== Escherichia coli gstA (Glutathione S-transferase GstA) ==

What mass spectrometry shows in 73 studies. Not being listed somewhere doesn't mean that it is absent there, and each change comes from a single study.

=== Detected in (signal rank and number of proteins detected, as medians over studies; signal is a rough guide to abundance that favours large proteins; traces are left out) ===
cultured cells (Escherichia coli with Escherichia phage hildybeyeler) — #350 of 2400 (1 study)
biofilm — #520 of 2100 (2 studies, 420 to 630)
cultured cells — #540 of 1700 (61 studies, middle half 380 to 750)
cultured cells (Escherichia coli with Piromyces finnis) — #520 of 1600 (1 study)
cultured cells (Escherichia coli with Eggerthella lenta) — #690 of 1300 (1 study)
adhered cells — #630 of 1000 (1 study)
cultured cells (Escherichia coli with Escherichia virus T7) — #1100 of 2700 (1 study)
SNU-C5 cells (Homo sapiens with Escherichia coli) — #6000 of 9100 (1 study)

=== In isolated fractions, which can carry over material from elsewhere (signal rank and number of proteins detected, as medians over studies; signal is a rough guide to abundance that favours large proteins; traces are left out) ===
cultured cells, 20S particles — #140 of 1100 (1 study)
cultured cells, 40S particles — #150 of 1000 (1 study)
cultured cells, soluble fraction — #300 of 2100 (1 study)
culture medium (Escherichia phage lambda with Escherichia coli) — #360 of 1500 (1 study)
cultured cells, insoluble fraction — #490 of 2200 (1 study)

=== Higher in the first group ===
Escherichia coli K-12 MG1655 cells; L31 deletion vs wild type: 3.3-fold (n=3)
Escherichia coli BW25113 cells grown anaerobically in LB with nitrate; tusA deletion vs wild type: 1.5-fold (n=3)
Escherichia coli BW25113 cells grown anaerobically in LB with nitrate; mnmA deletion vs wild type: 1.8-fold (n=3)
Escherichia coli BW25113 cells grown in M9 minimal medium; argR deletion vs wild type, both in glucose plus L-arginine: 1.6-fold (n=3)
Escherichia coli BLR(DE3) cells grown in Luria Bertani broth; stationary phase (22 h) vs exponential phase (3 h): 2.5-fold (n=5)
Escherichia coli BW25113 cells grown in Mueller Hinton broth, exponential phase; tolC ybjP double deletion vs wild type, exponential phase: 1.5-fold (n=3)
soluble fraction of E. coli delta metC cells grown in minimal medium to stationary phase; Resc4 expression vs natural metC expression: 1.6-fold (n=3)
human SNU-C5 colorectal cancer cells; EPEC-0 infection (2 h) vs uninfected: 11-fold (n=2)
human SNU-C5 colorectal cancer cells; EPEC-1 infection (2 h) vs uninfected: 60-fold (n=2)
human SNU-C5 colorectal cancer cells; EPEC-2 infection (2 h) vs uninfected: 34-fold (n=2)
human SNU-C5 colorectal cancer cells; EPEC-1 TirAA infection (2 h) vs uninfected: 67-fold (n=2)

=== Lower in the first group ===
Escherichia coli W3110 Δrha cells carrying a rhamnose-inducible expression vector, grown in LB; periplasmic hGH production (DsbA signal peptide) vs empty vector: 3.6-fold (n=3)
Escherichia coli W3110 Δrha cells carrying a rhamnose-inducible expression vector, grown in LB; periplasmic hGH production (OmpA signal peptide) vs empty vector: 2.2-fold (n=3)
Escherichia coli K-12 cells growing in LB; 90 min outgrowth vs stationary phase (0 min): 2.5-fold (n=2)
Escherichia coli K-12 MG1655 cells grown in Gutnick minimal medium and nitrogen-starved for 24 h; hfq deletion vs wild type: 1.8-fold (n=3)
Escherichia coli ATCC 25922 grown to early stationary phase in Mueller-Hinton broth; nitroxoline-resistant mutant M10 vs wild type: 1.7-fold (n=4)
Escherichia coli K-12 MG1655 cultures; 5x rnpA49 amplification vs rnpA49 parent, both at 40 C: 2.2-fold (n=2)
Escherichia coli ATCC 25922 cells grown in LB to early stationary phase; corramycin (0.125x MIC) vs DMSO: 3.1-fold (n=4)
engineered formatotrophic Escherichia coli K4 strains carrying the mevalonate pathway plasmid; evolved K4Me2 vs K4e parental strain, during mevalonate production: 2.1-fold (n=4)
Escherichia coli BW25113 cells grown in M9 minimal medium; glucose plus casamino acids vs glucose only, wild type: 2.1-fold (n=3)
Escherichia coli BW25113 cells grown in M9 minimal medium; glucose plus casamino acids vs glucose only, argR deletion: 1.9-fold (n=3)
Escherichia coli cells grown in M9 minimal medium; glucose plus casamino acids vs glucose only, strain LY177: 2-fold (n=3)

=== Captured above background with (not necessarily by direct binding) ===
probe-labelled Escherichia coli K-12 cells, avidin pull-down; probe A-PM-P2 10 µM vs DMSO: 24-fold (n=4)
probe-labelled Escherichia coli K-12 cells, avidin pull-down; probe A-PM-P2 50 µM vs DMSO: 74-fold (n=4)

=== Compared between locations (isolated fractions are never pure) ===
Escherichia coli K-12 MG1655 cells grown in LB to early stationary phase; Tris/Triton X-100-soluble fraction vs Tris-soluble fraction: quantified only in Tris-soluble (n=3)
Escherichia coli cultured cells; outer membrane vesicles vs parent whole bacteria: 18-fold lower (n=3)